Protein abundance in cultured Klebsiella pneumoniae cells across iron-limited and iron-replete media (rows 1–223 of 2008)

Klebsiella pneumoniae, a Gram-negative opportunistic pathogen, was grown in iron-limited medium and in medium supplemented with 10 or 100 µM iron, and whole-cell lysates were analysed by label-free proteomics. Iron is an essential cofactor for many bacterial enzymes, and its scarcity triggers iron-acquisition systems such as siderophores. This page pools all iron conditions to show what the cellular proteome contains overall.

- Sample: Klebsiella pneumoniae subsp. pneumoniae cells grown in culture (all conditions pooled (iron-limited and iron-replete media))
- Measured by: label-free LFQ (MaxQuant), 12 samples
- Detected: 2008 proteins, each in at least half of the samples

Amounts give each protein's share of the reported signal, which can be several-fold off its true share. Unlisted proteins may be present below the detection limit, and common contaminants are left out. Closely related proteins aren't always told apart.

- tufA, Elongation factor Tu [A6TEX7]	24000 ppm
- groEL, Chaperonin GroEL [A6TH53]	24000 ppm
- ompA, Outer membrane protein A [A6T751]	16000 ppm
- gapA, Glyceraldehyde-3-phosphate dehydrogenase [A6T7Q9]	13000 ppm
- eno, Enolase [A6TD53]	12000 ppm
- fusA, Elongation factor G [A6TEX8]	11000 ppm
- cysK, Cysteine synthase [A6TC50]	10000 ppm
- sbp, Sulfate-binding protein [A6TFQ9]	9200 ppm
- aceE, Pyruvate dehydrogenase E1 component [A6T4Q7]	8600 ppm
- glyA, Serine hydroxymethyltransferase [A6TCG5]	8200 ppm
- icdA, Isocitrate dehydrogenase [NADP] [A6T7K6]	7900 ppm
- ompC, Outer membrane pore protein 1b (Ibc) [A6TBT2]	7700 ppm
- adhE, Aldehyde-alcohol dehydrogenase [A6TAK6]	7600 ppm
- rplB, Large ribosomal subunit protein uL2 [A6TEW9]	7400 ppm
- rpsA, 30S ribosomal protein S1 [A6T703]	7200 ppm
- rpoC, DNA-directed RNA polymerase subunit beta' [A6TGP1]	7200 ppm
- tsf, Elongation factor Ts [A6T4X2]	6800 ppm
- gnd, 6-phosphogluconate dehydrogenase, decarboxylating [A6TBE6]	6700 ppm
- dnaK, Chaperone protein DnaK [A6T4F4]	6500 ppm
- gltB, Glutamate synthase [NADPH] large chain [A6TEN3]	6200 ppm
- acnB, Aconitate hydratase B [A6T4R3]	6000 ppm
- rplE, Large ribosomal subunit protein uL5 [A6TEW0]	5900 ppm
- pgk, Phosphoglycerate kinase [A6TDT1]	5900 ppm
- pflB, Formate acetyltransferase [A6T6Z6]	5700 ppm
- rpsE, Small ribosomal subunit protein uS5 [A6TEV5]	5700 ppm
- rpoB, DNA-directed RNA polymerase subunit beta [A6TGP0]	5600 ppm
- rplA, Large ribosomal subunit protein uL1 [A6TGN6]	5500 ppm
- metE, 5-methyltetrahydropteroyltriglutamate--homocysteine methyltransferase [A6TGK9]	5200 ppm
- atpA, ATP synthase subunit alpha [A6TG38]	5200 ppm
- ilvC, Ketol-acid reductoisomerase (NADP(+)) [A6TGG1]	5000 ppm
- atpD, ATP synthase subunit beta [A6TG36]	5000 ppm
- lpdA, Dihydrolipoyl dehydrogenase [A6T4Q9]	5000 ppm
- rpsC, Small ribosomal subunit protein uS3 [A6TEW6]	4900 ppm
- ahpC, Alkyl hydroperoxide reductase C [A6T679]	4800 ppm
- metK, S-adenosylmethionine synthase [A6TDV1]	4800 ppm
- aceF, Acetyltransferase component of pyruvate dehydrogenase complex [A6T4Q8]	4700 ppm
- talB, Transaldolase [A6T4E8]	4600 ppm
- rpsD, Small ribosomal subunit protein uS4 [A6TEU9]	4500 ppm
- rpoA, DNA-directed RNA polymerase subunit alpha [A6TEU8]	4500 ppm
- rplO, Large ribosomal subunit protein uL15 [A6TEV3]	4400 ppm
- dps, DNA protection during starvation protein [A6T6Q6]	4300 ppm
- fbaA, Fructose-bisphosphate aldolase [A6TDT0]	4300 ppm
- fliY, L-cystine-binding protein TcyJ [A6TB70]	4200 ppm
- ppc, Phosphoenolpyruvate carboxylase [A6TGE0]	4000 ppm
- thiC, Phosphomethylpyrimidine synthase [A6TGQ1]	4000 ppm
- rplF, Large ribosomal subunit protein uL6 [A6TEV7]	4000 ppm
- KPN_03141, Putative aliphatic sulfonates-binding protein [A6TD71]	4000 ppm
- cysJ, Sulfite reductase [NADPH] flavoprotein alpha-component [A6TD49]	4000 ppm
- pgi, Glucose-6-phosphate isomerase [A6TGT4]	3900 ppm
- rplI, Large ribosomal subunit protein bL9 [A6THB4]	3800 ppm
- rpsB, Small ribosomal subunit protein uS2 [A6T4X1]	3700 ppm
- rplC, Large ribosomal subunit protein uL3 [A6TEX2]	3600 ppm
- groES, Co-chaperonin GroES [A6TH52]	3600 ppm
- serA, D-3-phosphoglycerate dehydrogenase [A6TDS4]	3500 ppm
- tig, Trigger factor [A6T5H9]	3500 ppm
- hns, DNA-binding protein [A6TAK8]	3500 ppm
- rplV, Large ribosomal subunit protein uL22 [A6TEW7]	3500 ppm
- KPN_02152, 5-methyltetrahydropteroyltriglutamate-homocysteine methyltransferase [A6TAF9]	3500 ppm
- thiE, Thiamine-phosphate synthase [A6TGQ0]	3500 ppm
- tktA, Transketolase [A6TDT3]	3500 ppm
- rplL, Large ribosomal subunit protein bL12 [A6TGN9]	3500 ppm
- galU, UTP--glucose-1-phosphate uridylyltransferase [A6TAK9]	3400 ppm
- lpp, Major outer membrane lipoprotein Lpp [A6TAE1]	3400 ppm
- cysN, Sulfate adenylyltransferase subunit 1 [A6TD43]	3300 ppm
- galF, UTP--glucose-1-phosphate uridylyltransferase [A6TBG2]	3300 ppm
- gpmA, 2,3-bisphosphoglycerate-dependent phosphoglycerate mutase [A6T6I3]	3300 ppm
- deoC, Deoxyribose-phosphate aldolase [A6T962]	3300 ppm
- tauA, Taurine transport protein (ABC superfamily, peri_bind) [A6T592]	3200 ppm
- metQ, Lipoprotein [A6T500]	3200 ppm
- grcA, Autonomous glycyl radical cofactor [A6TCJ1]	3200 ppm
- rpsG, Small ribosomal subunit protein uS7 [A6TEX9]	3200 ppm
- pnp, Polyribonucleotide nucleotidyltransferase [A6TEI3]	3200 ppm
- rplJ, Large ribosomal subunit protein uL10 [A6TGN8]	3100 ppm
- sodA, Superoxide dismutase [A6TGB2]	3100 ppm
- fbaB, Fructose-bisphosphate aldolase class 1 [A6TBJ6]	3100 ppm
- rpsI, Small ribosomal subunit protein uS9 [A6TEN8]	2800 ppm
- tpiA, Triosephosphate isomerase [A6TFQ6]	2800 ppm
- pykF, Pyruvate kinase [A6TAE0]	2800 ppm
- ptsI, Phosphoenolpyruvate-protein phosphotransferase [A6TC52]	2700 ppm
- rplM, Large ribosomal subunit protein uL13 [A6TEN9]	2700 ppm
- dapD, 2,3,4,5-tetrahydropyridine-2,6-dicarboxylate N-succinyltransferase [A6T4W8]	2700 ppm
- hupA, DNA-binding protein HU-alpha [A6TGQ7]	2700 ppm
- rpsF, Small ribosomal subunit protein bS6 [A6THB1]	2700 ppm
- KPN_02436, Transcriptional regulator cys regulon accessory regulatory circuit affecting cysM [A6TB86]	2700 ppm
- rpsM, Small ribosomal subunit protein uS13 [A6TEV1]	2600 ppm
- rplD, Large ribosomal subunit protein uL4 [A6TEX1]	2600 ppm
- cysP, Thiosulfate binding protein [A6TC62]	2600 ppm
- crr, PTS system glucose-specific EIIA component [A6TC53]	2600 ppm
- carB, Carbamoyl phosphate synthase large chain [A6T4I0]	2600 ppm
- KPN_00624, Periplasmic binding protein/LacI transcriptional regulator [A6T653]	2600 ppm
- pntA, NAD(P) transhydrogenase subunit alpha [A6T8N6]	2500 ppm
- rplT, Large ribosomal subunit protein bL20 [A6TAI4]	2500 ppm
- leuA, 2-isopropylmalate synthase [A6T4L9]	2500 ppm
- alaS, Alanine--tRNA ligase [A6TCV9]	2500 ppm
- pgm, Phosphoglucomutase [A6T6D3]	2500 ppm
- thrC, Threonine synthase [A6T4E4]	2400 ppm
- adhP, alcohol dehydrogenase [A6T9L3]	2400 ppm
- rplN, Large ribosomal subunit protein uL14 [A6TEW2]	2400 ppm
- trxA, Thioredoxin [A6TGH0]	2400 ppm
- glnA, Glutamine synthetase [A6TG73]	2400 ppm
- purA, Adenylosuccinate synthetase [A6TH93]	2400 ppm
- fabI, Enoyl-[acyl-carrier-protein] reductase [NADH] [A6T7Z6]	2400 ppm
- iscS, Cysteine desulfurase IscS [A6TCF1]	2400 ppm
- infB, Translation initiation factor IF-2 [A6TEI7]	2300 ppm
- serC, Phosphoserine aminotransferase [A6T700]	2300 ppm
- gltA, Citrate synthase [A6T6E9]	2300 ppm
- KPN_00641, D-ribose transport protein (ABC superfamily, peri_bind) [A6T670]	2300 ppm
- tauD, Taurine dioxygenase, 2-oxoglutarate-dependent [A6T595]	2300 ppm
- KPN_01654, Lipoprotein [A6T914]	2300 ppm
- KPN_00354, Alkyl hydroperoxide reductase protein C22 [A6T5D5]	2300 ppm
- rplS, Large ribosomal subunit protein bL19 [A6TCL4]	2200 ppm
- acpP, Acyl carrier protein [A6T7F4]	2200 ppm
- aspC, Aminotransferase [A6T720]	2200 ppm
- aroF, Phospho-2-dehydro-3-deoxyheptonate aldolase [A6TCK8]	2200 ppm
- rplQ, Large ribosomal subunit protein bL17 [A6TEU7]	2200 ppm
- guaB, Inosine-5'-monophosphate dehydrogenase [A6TCC3]	2200 ppm
- thrA, Bifunctional aspartokinase/homoserine dehydrogenase [A6T4E2]	2200 ppm
- yeaG, Serine/threonine kinase YeaG [A6T7Q5]	2100 ppm
- htpG, Chaperone protein HtpG [A6T5N6]	2100 ppm
- lrp, Leucine-responsive regulatory protein [A6T6Y6]	2100 ppm
- ftsZ, Cell division protein FtsZ [A6T4N8]	2000 ppm
- purL, Phosphoribosylformylglycinamidine synthase [A6TCH1]	2000 ppm
- clpB, Chaperone protein ClpB [A6TCK0]	2000 ppm
- rpsS, Small ribosomal subunit protein uS19 [A6TEW8]	2000 ppm
- ompX, Outer membrane protein X [A6T6Q8]	2000 ppm
- yjjK, Energy-dependent translational throttle protein EttA [A6TI05]	2000 ppm
- talA, Transaldolase [A6TC87]	1900 ppm
- rplK, Large ribosomal subunit protein uL11 [A6TGN5]	1900 ppm
- rpsJ, Small ribosomal subunit protein uS10 [A6TEX3]	1900 ppm
- hlpA, Chaperone protein Skp [A6T4Y0]	1900 ppm
- pntB, NAD(P) transhydrogenase subunit beta [A6T8N7]	1900 ppm
- ilvD, Dihydroxy-acid dehydratase [A6TGF8]	1900 ppm
- KPN_02014, Carbonic anhydrase [A6TA21]	1800 ppm
- rpsL, Small ribosomal subunit protein uS12 [A6TEY0]	1800 ppm
- asnS, Asparagine--tRNA ligase [A6T726]	1800 ppm
- rpsH, Small ribosomal subunit protein uS8 [A6TEV8]	1800 ppm
- ppa, Inorganic pyrophosphatase [A6THD8]	1800 ppm
- thiG, Thiazole synthase [A6TGP7]	1800 ppm
- aroG, Phospho-2-dehydro-3-deoxyheptonate aldolase [A6T6H3]	1800 ppm
- pheT, Phenylalanine--tRNA ligase beta subunit [A6TAI2]	1800 ppm
- gltD, Glutamate synthase [NADPH] small chain [A6TEN4]	1800 ppm
- rpsU, Small ribosomal subunit protein bS21 [A6TE47]	1800 ppm
- glyS, Glycine--tRNA ligase beta subunit [A6TFH4]	1800 ppm
- prsA, Ribose-phosphate pyrophosphokinase [A6TAP3]	1700 ppm
- zwf, Glucose-6-phosphate 1-dehydrogenase [A6TB22]	1700 ppm
- rho, Transcription termination factor Rho [A6TGH1]	1700 ppm
- rplX, Large ribosomal subunit protein uL24 [A6TEW1]	1700 ppm
- ackA, Acetate kinase [A6TBY3]	1700 ppm
- prlC, oligopeptidase A [A6TFB6]	1700 ppm
- rpmB, Large ribosomal subunit protein bL28 [A6TFM8]	1700 ppm
- ydhD, Glutaredoxin [A6TA02]	1600 ppm
- yliB, Glutathione-binding protein GsiB [A6T6S8]	1600 ppm
- leuB, 3-isopropylmalate dehydrogenase [A6T4L8]	1600 ppm
- asd, Aspartate-semialdehyde dehydrogenase [A6TF52]	1600 ppm
- otsA, Trehalose-6-phosphate synthase [A6TB47]	1600 ppm
- rpmE, Large ribosomal subunit protein bL31 [A6TGC6]	1600 ppm
- argG, Argininosuccinate synthase [A6TEJ0]	1600 ppm
- metF, Methylenetetrahydrofolate reductase [A6TGD4]	1600 ppm
- metH, Methionine synthase [A6TGS0]	1600 ppm
- ribH, 6,7-dimethyl-8-ribityllumazine synthase [A6T5E8]	1600 ppm
- thiM, Hydroxyethylthiazole kinase [A6TBJ8]	1600 ppm
- ugd, UDP-glucose 6-dehydrogenase [A6TBE0]	1600 ppm
- crp, Catabolite activator protein [A6TEZ6]	1600 ppm
- ileS, Isoleucine--tRNA ligase [A6T4G0]	1600 ppm
- purB, Adenylosuccinate lyase [A6T7K1]	1500 ppm
- trpB, Tryptophan synthase beta chain [A6T7W6]	1500 ppm
- folE, GTP cyclohydrolase 1 [A6TBN8]	1500 ppm
- bfr, Bacterioferritin [A6TEX5]	1500 ppm
- purC, Phosphoribosylaminoimidazole-succinocarboxamide synthase [A6TC99]	1500 ppm
- metB, Cystathionine gamma-synthase [A6TGC8]	1500 ppm
- KPN_01615, Methionine synthase [A6T8X5]	1500 ppm
- rpsK, Small ribosomal subunit protein uS11 [A6TEV0]	1500 ppm
- bipA, Large ribosomal subunit assembly factor BipA [A6TG74]	1500 ppm
- cspC, Cold shock protein [A6TAZ5]	1500 ppm
- thiD, hydroxymethylpyrimidine kinase [A6TBJ7]	1500 ppm
- guaA, GMP synthase [glutamine-hydrolyzing] [A6TCC2]	1500 ppm
- ygaG, S-ribosylhomocysteine lyase [A6TCV3]	1400 ppm
- pfkA, ATP-dependent 6-phosphofructokinase [A6TGB8]	1400 ppm
- leuC, 3-isopropylmalate dehydratase large subunit [A6T4L7]	1400 ppm
- hisG, ATP phosphoribosyltransferase [A6TBC2]	1400 ppm
- ppiB, Peptidyl-prolyl cis-trans isomerase [A6T5R1]	1400 ppm
- sucC, Succinate--CoA ligase [ADP-forming] subunit beta [A6T6F6]	1400 ppm
- cysD, Sulfate adenylyltransferase subunit 2 [A6TD44]	1400 ppm
- valS, Valine--tRNA ligase [A6THI0]	1400 ppm
- ppsA, Phosphoenolpyruvate synthase [A6TAG7]	1400 ppm
- nusA, Transcription termination/antitermination protein NusA [A6TEI8]	1400 ppm
- metL, Bifunctional aspartokinase/homoserine dehydrogenase [A6TGC9]	1400 ppm
- aspS, Aspartate--tRNA ligase [A6TB35]	1400 ppm
- cysH, Phosphoadenosine 5'-phosphosulfate reductase [A6TD47]	1400 ppm
- metAS, Homoserine O-succinyltransferase [A6TGR5]	1300 ppm
- lysS, Lysine--tRNA ligase [A6TDP4]	1300 ppm
- rplR, Large ribosomal subunit protein uL18 [A6TEV6]	1300 ppm
- rpsT, Small ribosomal subunit protein bS20 [A6T4F8]	1300 ppm
- fbp, Fructose-1,6-bisphosphatase class 1 [A6THE3]	1300 ppm
- serS, Serine--tRNA ligase [A6T6Z0]	1300 ppm
- tolC, Outer membrane protein TolC [A6TE24]	1300 ppm
- rpsP, Small ribosomal subunit protein bS16 [A6TCL7]	1300 ppm
- leuS, Leucine--tRNA ligase [A6T6A3]	1300 ppm
- cspE, Cold shock protein E [A6T685]	1300 ppm
- ndk, Nucleoside diphosphate kinase [A6TCD7]	1300 ppm
- pta, Phosphate acetyltransferase [A6TBY4]	1300 ppm
- ybdH, Alcohol dehydrogenase [A6T650]	1300 ppm
- dapA, 4-hydroxy-tetrahydrodipicolinate synthase [A6TCA1]	1300 ppm
- ilvI, Acetolactate synthase [A6T4M1]	1300 ppm
- bcp, thioredoxin-dependent peroxiredoxin [A6TCA3]	1300 ppm
- rplP, Large ribosomal subunit protein uL16 [A6TEW5]	1300 ppm
- recA, Protein RecA [A6TCW1]	1200 ppm
- rne, Ribonuclease E [A6T7E5]	1200 ppm
- yqjD, DUF883 domain-containing protein [A6TED7]	1200 ppm
- rpsO, Small ribosomal subunit protein uS15 [A6TEI4]	1200 ppm
- gdhA, Glutamate dehydrogenase [A6T7S2]	1200 ppm
- glmS, Glutamine--fructose-6-phosphate aminotransferase [isomerizing] [A6TG33]	1200 ppm
- tktB, Transketolase [A6TC88]	1200 ppm
- atpG, ATP synthase gamma chain [A6TG37]	1200 ppm
- mtnK, Methylthioribose kinase [A6T655]	1200 ppm
- tyrS, Tyrosine--tRNA ligase [A6T9Y5]	1200 ppm
- rplU, Large ribosomal subunit protein bL21 [A6TEK5]	1200 ppm
- accA, Acetyl-coenzyme A carboxylase carboxyl transferase subunit alpha [A6T4Y7]	1200 ppm
- hisC, Histidinol-phosphate aminotransferase [A6TBC4]	1200 ppm
- tyrB, Aminotransferase [A6TGW2]	1100 ppm
- accC, Biotin carboxylase [A6TES3]	1100 ppm
- zapB, Cell division protein ZapB [A6TFR0]	1100 ppm
- clpP, ATP-dependent Clp protease proteolytic subunit [A6T5I0]	1100 ppm

Translation and folding machinery leads the list, with elongation factors Tu and G, GroEL and DnaK, alongside glycolytic enzymes and the major outer membrane porins OmpA and OmpC. Sulfur assimilation proteins also rank high, including cysteine synthase, the sulfate-binding protein and sulfite reductase. The starvation-associated DNA-binding protein Dps is prominent as well.